Title: Homo sapiens APOBEC3F (DNA dC->dU-editing enzyme APOBEC-3F)

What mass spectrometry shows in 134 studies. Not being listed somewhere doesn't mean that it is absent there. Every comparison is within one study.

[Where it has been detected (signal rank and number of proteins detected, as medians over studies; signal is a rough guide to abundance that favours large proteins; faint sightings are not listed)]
- HMy2.C1R cells | no. 1200 of 7700 (1 study)
- SW480 cells | no. 2100 of 8500 (3 studies, 1700 to 2900)
- CD8+ T cells | no. 1400 of 2900 (1 study)
- intestine | no. 1400 of 2600 (1 study)
- gastric tumor tissue immune cells | no. 1100 of 1600 (1 study)
- MM.1S cells | no. 2400 of 6800 (5 studies, 2300 to 4900)
- MOLT-16 cells | no. 1800 of 3400 (1 study)
- bone marrow plasma cells | no. 2100 of 3900 (1 study)
- CD4+ T cells | no. 3000 of 7700 (2 studies, 2700 to 3300)
- Hs 578T cells | no. 2700 of 5500 (1 study)
- A431 cells | no. 3300 of 8000 (2 studies, 2300 to 4200)
- HMC3 cells | no. 3300 of 8200 (1 study)
- A2780 cells | no. 3400 of 7300 (1 study)
- MIA PaCa-2 cells | no. 3400 of 7000 (1 study)
- U2OS cells | no. 3600 of 7600 (4 studies, 2600 to 4300)
- DLD-1 cells | no. 3700 of 7800 (4 studies, 2800 to 4500)
- THP-1 macrophages | no. 3200 of 5500 (1 study)
- colorectal cancer organoids | no. 3600 of 6400 (1 study)
- HCT116 cells | no. 3700 of 6600 (6 studies, 1300 to 5700)
- mobilized peripheral blood CD34+ cells | no. 4100 of 8300 (1 study)
- liver | no. 3300 of 5100 (1 study)
- NCI-H660 cells | no. 4500 of 9500 (1 study)
- pelvis bone marrow | no. 3400 of 5500 (1 study)
- pancreas | no. 3600 of 6200 (1 study)
- choroid plexus organoids | no. 3700 of 6300 (1 study)
- CD8+ CAR-T cells | no. 3700 of 6400 (1 study)
- Huh7 cells | no. 4000 of 7300 (2 studies, 3500 to 4400)
- RCC4 cells | no. 3700 of 6300 (1 study)
- A549 cells (Homo sapiens with Influenza A virus) | no. 4500 of 8800 (2 studies, 3500 to 5400)
- HCT-15 cells | no. 3500 of 5400 (1 study)
- cultured adipocytes | no. 3800 of 6000 (1 study)
- Panc 10.05 cells | no. 3600 of 5500 (1 study)
- NALM-6 cells | no. 4400 of 8100 (1 study)
- cancer cell lines | no. 4000 of 6600 (1 study)
- HEK293T cells | no. 4400 of 8100 (5 studies, 4100 to 6400)
- HaCaT cells | no. 4600 of 9000 (2 studies, 3700 to 5600)
- fibroblasts | no. 4300 of 7600 (1 study)
- A-498 cells | no. 4300 of 7400 (1 study)
- MCF10A cells | no. 4600 of 8300 (2 studies, 4300 to 4900)
- vertebra bone marrow | no. 3800 of 5400 (1 study)
- melanoma | no. 4400 of 7300 (1 study)
- VCaP cells | no. 4300 of 7100 (1 study)
- HEK293 cells | no. 4300 of 6900 (5 studies, 1900 to 7200)
- GAMG cells | no. 4300 of 7000 (2 studies, 4300 to 4400)
- SW620 cells | no. 4300 of 6800 (1 study)
- colon cancer cells | no. 4200 of 6100 (1 study)
- pancreatic islets | no. 4500 of 6900 (1 study)
- HT-29 cells | no. 5000 of 8600 (2 studies, 3500 to 6500)
- KM12SM cells | no. 4400 of 6700 (1 study)
- leukemic stem/progenitor cells | no. 4800 of 7800 (1 study)
- A549 cells | no. 5200 of 9300 (3 studies, 4200 to 5400)
- LNCaP cells | no. 4400 of 6600 (3 studies, 3200 to 5400)
- NCI-H2030 cells | no. 4300 of 6200 (1 study)
- LM2 cells | no. 4700 of 7400 (1 study)
- iPSC-derived macrophages | no. 5300 of 9100 (1 study)
- IMR-90 cells | no. 4900 of 7500 (1 study)
- WM239A cells | no. 4800 of 7100 (1 study)
- HepG2 cells | no. 5400 of 8900 (2 studies, 5200 to 5600)
- Ramos cells | no. 4700 of 6800 (1 study)
- DAOY cells | no. 4800 of 7000 (1 study)
- Calu-3 cells (Homo sapiens with Severe acute respiratory syndrome coronavirus 2) | no. 5000 of 7400 (1 study)
- lymphoma cell lines | no. 5500 of 9100 (1 study)
- PSN1 cells | no. 5500 of 8900 (1 study)
- RKO cells | no. 5100 of 7400 (1 study)
- MDA-MB-231 cells | no. 5900 of 9300 (3 studies, 2000 to 6300)
- A375 cells | no. 5600 of 8100 (3 studies, 3800 to 5700)
- lentoid bodies | no. 5900 of 8700 (1 study)
- head and neck squamous cell carcinoma tumor | no. 6100 of 9200 (1 study)
- trophectoderm-like cells | no. 6000 of 8600 (1 study)
- SK-MEL-28 cells | no. 7000 of 11000 (1 study)
- MDA-MB-468 cells | no. 7500 of 11000 (1 study)

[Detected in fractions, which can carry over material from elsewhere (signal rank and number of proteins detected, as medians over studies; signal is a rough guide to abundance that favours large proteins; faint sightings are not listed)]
- RT4 cells, amyloid fraction | no. 260 of 1300 (1 study)
- mammary epithelial cells, ribosomes | no. 220 of 880 (1 study)

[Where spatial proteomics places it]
- nucleus (UniProt gives cytoplasm and p-body) | U2OS cells, NCI-H1975 cells, NCI-H2009 cells, NCI-H727 cells
- ribosome | U2OS cells

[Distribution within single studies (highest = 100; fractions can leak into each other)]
- HCC1143 cells 100, MDA-MB-157 cells 52, HCC38 cells 45, SUM149PT cells 34, down to MCF7 cells 12
- SUM185PE cells 100, MDA-MB-468 cells 99, HCC1937 cells 70, HCC2157 cells 63, down to HCC1599 cells 25
- KOPN-8 cells 100, MHH-CALL-2 cells 94, TMD5 cells 68, NALL-1 cells 64, down to Jurkat cells 9
- HLF cells 100, HuH-6 cells 31, PH5CH hepatocytes 23, HLE cells 23, down to Hep3B cells 1
- HLF cells 100, Huh-6 cells 32, PH5CH cells 23, HLE cells 23, down to Hep3B cells 1
- MOLM-16 cells 100, K562 cells 41, NOMO-1 cells 36

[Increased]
- BRAF-inhibitor-resistant A375R vs parental A375, both DMSO-treated [BRAF-inhibitor-resistant human A375R melanoma cells selected with PLX4032 vs human A375 melanoma cells]: 3× (n=4)
- bleomycin (60 ug/mL, 72 h) vs DMSO control [human A549 lung adenocarcinoma cells]: 1.5× (n=5)
- wild-type IFN-beta 10x vs mock [human A549 lung epithelial cells carrying an ISG15-promoter Renilla reporter (AIR cells)]: 2.1× (n=3)
- IFN-beta deltaS13 1x vs mock [human A549 lung epithelial cells carrying an ISG15-promoter Renilla reporter (AIR cells)]: 1.7× (n=3)
- IFN-beta deltaS13 10x vs mock [human A549 lung epithelial cells carrying an ISG15-promoter Renilla reporter (AIR cells)]: 3.3× (n=3)
- IFN-beta deltaS13 vs wild-type IFN-beta, both at 1x dose [human A549 lung epithelial cells carrying an ISG15-promoter Renilla reporter (AIR cells)]: 1.7× (n=3)
- interferon gamma vs untreated [cultured human brain endothelial cells]: 3.7× (n=3)
- IFNγ vs untreated, in TAP2 knockout cells [human HAP1 TAP2 knockout cells]: 2.1× (n=3)
- SDHA knockout vs control [human HEK293 cells]: 2.1× (n=3)
- chronic heat stress 39 °C for 4 days vs 37 °C, wild type [human HEK293T cells]: 1.7× (n=3)
- chronic heat stress 39 °C for 4 days vs 37 °C, Hsp90α knockout [human HEK293T cells]: 2× (n=3)
- chronic heat stress 39 °C for 4 days vs 37 °C, Hsp90β knockout [human HEK293T cells]: 1.8× (n=3)
- venetoclax-azacitidine resistant subline vs parental [human HL-60 acute myeloid leukemia cells]: 6.5× (n=4)
- PHD2 and GSTP1 double knockout vs control [human HT29 colorectal cancer cells]: 1.7× (n=3)
- 10 µM DUBTAC A1 (48 h) vs DMSO [human Huh7 cells]: 2.7× (n=3)
- serum starvation (0.01% FBS, 1 day) vs complete medium [proliferative early-passage human IMR90 lung fibroblasts]: 2.5× (n=3)
- iPSC 201B7 vs parental dermal fibroblasts [human induced pluripotent stem cells 201B7 vs human dermal fibroblasts HDF1388 in culture]: 2× (n=3)
- day 17 of differentiation vs day 0 [human induced pluripotent stem cells differentiated into keratinocytes in culture]: 7.2× (n=5)
- day 4 of differentiation vs day 0 iPSCs [human Ff-I01 iPSCs differentiated into hepatocyte-like cells in 2D culture]: 6× (n=2)
- day 7 of differentiation vs day 0 iPSCs [human Ff-I01 iPSCs differentiated into hepatocyte-like cells in 2D culture]: 5× (n=3)
- day 9 of differentiation vs day 0 iPSCs [human Ff-I01 iPSCs differentiated into hepatocyte-like cells in 2D culture]: 3.6× (n=3)
- day 11 of differentiation vs day 0 iPSCs [human Ff-I01 iPSCs differentiated into hepatocyte-like cells in 2D culture]: 1.9× (n=3)
- pitavastatin (24 h) vs DMSO, in BRAF-inhibitor resistant cells [human K029A melanoma cells]: 1.4× (n=3)
- chronic BRAF-inhibitor resistant vs parental, both DMSO-treated [human K029A melanoma cells]: 7.1× (n=3)
- palbociclib (7 days) vs DMSO, in serum-containing medium [human MDA-MB-231 breast cancer cells]: 1.6× (n=2)
- IFN-γ (24 h) vs no IFN-γ, both with negative control siRNA [human NCI-H1944 lung adenocarcinoma cells]: 1.3× (n=3)
- IFN-γ (48 h) vs no IFN-γ, both with negative control siRNA [human NCI-H1944 lung adenocarcinoma cells]: 1.6× (n=3)
- IFN-γ (24 h) vs no IFN-γ, both with PTP4A1 siRNA [human NCI-H1944 lung adenocarcinoma cells]: 1.6× (n=3)
- IFN-γ (48 h) vs no IFN-γ, both with PTP4A1 siRNA [human NCI-H1944 lung adenocarcinoma cells]: 1.7× (n=3)
- doxycycline-induced CDS2 knockout vs DMSO vehicle [human OMM2.5 uveal melanoma cells expressing Cas9 with a doxycycline-inducible CDS2 sgRNA]: 1.3× (n=3)
- 500 nM brequinar (7 days) vs DMSO [human PaTu-8902 pancreatic cancer cells]: 2.4× (n=3)
- 5 uM brequinar (7 days) vs DMSO [human PaTu-8902 pancreatic cancer cells]: 3.3× (n=3)
- day 3 vs day 0 of neuronal induction, 2D culture [human ReNcell neural stem cells differentiated into neurons]: 1.6× (n=2)
- day 8 vs day 0 of neuronal induction, 2D culture [human ReNcell neural stem cells differentiated into neurons]: 1.9× (n=2)
- palbociclib alone (enlarged) vs palbociclib plus Torin1 for 6 days [human RPE1 cells arrested in G1 with palbociclib]: 3× (n=3)
- enlarged cells vs contact-inhibited cells, both in palbociclib for 6 days [human RPE1 cells arrested in G1 with palbociclib]: 2.4× (n=3)
- SW620 vs SW480 cells [human SW620 colorectal adenocarcinoma cells vs human SW480 colorectal adenocarcinoma cells]: 1.4× (n=3)
- tRNALeu(TAA) transfection vs no tRNA, both with 100 nM camptothecin [human TOV-112D ovarian cancer cells treated with transfection reagent]: 1.8× (n=3)
- temozolomide for 10 days vs untreated [human U251 glioblastoma cells under continuous temozolomide treatment]: 1.6× (n=5)

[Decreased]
- CR-1-31-B (10 nM, 36 h) vs DMSO [BRAF-inhibitor-resistant human A375R melanoma cells selected with PLX4032]: 1.7× (n=4)
- osteogenic induction for 14 days vs growth medium (day 0), mock control cells [human ASC/TERT1 adipose-derived mesenchymal stem cells carrying an empty vector]: 1.9× (n=3)
- EBV infection (4 days) vs uninfected [primary B cells isolated from human peripheral blood and cultured]: 2.3× (n=3)
- EBV infection (7 days) vs uninfected [primary B cells isolated from human peripheral blood and cultured]: 2.1× (n=3)
- EBV infection (14 days) vs uninfected [primary B cells isolated from human peripheral blood and cultured]: 2.9× (n=3)
- EBV infection (28 days) vs uninfected [primary B cells isolated from human peripheral blood and cultured]: 2.5× (n=3)
- 24 h after induction vs uninduced, both DMSO vehicle [chromatin fraction of human BLaER1 cells]: 1.7× (n=3)
- STBD1 siRNA knockdown vs control siRNA [human clear cell renal cell carcinoma (ccRCC) cell line cells]: 1.8× (n=3)
- 24 h after BCR stimulation vs before stimulation [primary chronic lymphocytic leukemia B cells from peripheral blood of patients, cultured ex vivo]: 1.8× (n=6)
- 48 h after BCR stimulation vs before stimulation [primary chronic lymphocytic leukemia B cells from peripheral blood of patients, cultured ex vivo]: 2× (n=6)
- 96 h after BCR stimulation vs before stimulation [primary chronic lymphocytic leukemia B cells from peripheral blood of patients, cultured ex vivo]: 2.5× (n=6)
- invasive carcinoma vs FOXJ1-negative epithelium [laser-microdissected epithelial cells from human fallopian tube lesions and high-grade serous carcinoma]: 3× (n=6)
- BRG1 knockout after 8 months vs early time point [human HCT116 colorectal cancer cells]: 1.5× (n=2)
- indisulam (24 h) vs DMSO [human HCT116 cells]: 5.3× (n=6)
- day 7 of neuronal induction vs undifferentiated iPSCs [human iPSC-derived cells carrying doxycycline-inducible NGN2, cultured feeder-free]: 2× (n=3)
- passage 0 vs day 17 of differentiation [human induced pluripotent stem cells differentiated into keratinocytes in culture]: 4.5× (n=5)
- pitavastatin plus GGPP vs pitavastatin alone, in BRAF-inhibitor resistant cells [human K029A melanoma cells]: 1.5× (n=3)
- TR-57 (150 nM, 48 h) vs DMSO vehicle [human MDA-MB-231 triple-negative breast cancer cells]: 2.7× (n=11)
- KANSL2 overexpression vs empty-vector control [human NCI-H929 multiple myeloma cells]: 1.3× (n=4)
- compound T (48 h) vs DMSO [human PC3 cells]: 3.3× (n=3)
- signet ring carcinoma cells vs non-cancerous epithelial cells [laser-microdissected cells from formalin-fixed prostate tissue of a patient with signet ring cell carcinoma]: 4.8× (n=3)
- JNJ-64619178 plus indisulam (96 h) vs DMSO [human PSN1 pancreatic cancer cells]: 1.5× (n=8)
- MZ1-resistant vs parental [human SUM159 breast cancer cells]: 2.4× (n=4)
- TBXT-inhibiting DARPin D4 vs control DARPin E3_5, both with non-targeting sgRNA [human UM-Chor1 chordoma cells expressing Cas9]: 1.6× (n=3)
- TBXT-inhibiting DARPin D4 vs control DARPin E3_5, both with IGFBP3 knockout [human UM-Chor1 chordoma cells expressing Cas9]: 1.5× (n=3)

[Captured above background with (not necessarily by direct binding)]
- FLAG-AK2 pull-down vs empty vector pull-down, both SDA crosslinked in cells [anti-FLAG pull-downs from human 293 cells transfected with FLAG-AK2 vs anti-FLAG pull-downs from human 293 cells transfected with empty vector]: 2.3× (n=3)
- SpCas9-Flag pull-down vs negative control pull-down [anti-FLAG pull-downs from human DU145 cells]: 3.6× (n=3)
- APEX2-ULK1 vs APEX2 alone, both with non-targeting siRNA [APEX2 proximity-labelling streptavidin pull-downs from human HEK293 Flp-In T-REx cells]: quantified only in APEX2-ULK1, control siRNA (n=3)
- GFP-NRBP1 pull-down vs wild-type cells (no GFP), untreated [anti-GFP pull-downs from human HEK293 cells]: 2.5× (n=5, technical repeats)
- 673A-MA probe pull-down vs DMSO no-probe control [streptavidin pull-downs from human cells with doxycycline-induced NRAS Q61R expression after 14 days of senescence induction]: quantified only in 673A-MA probe (n=4)
- APEX2-ULK1 wild type vs APEX2 alone, both tethered to mitochondria [APEX2 proximity-labelling streptavidin pull-downs from human U2OS Flp-In T-REx cells expressing mitochondria-anchored FRB-FIS1]: quantified only in ULK1 wild-type (n=3)

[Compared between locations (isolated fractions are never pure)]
- membrane/organelle fraction vs cytosol, resting cells [Homo sapiens CD4+ T cells]: 2× lower (n=3)
- FOXJ1-positive vs FOXJ1-negative epithelium [laser-microdissected epithelial cells from human fallopian tube lesions and high-grade serous carcinoma]: 1.8× lower (n=25)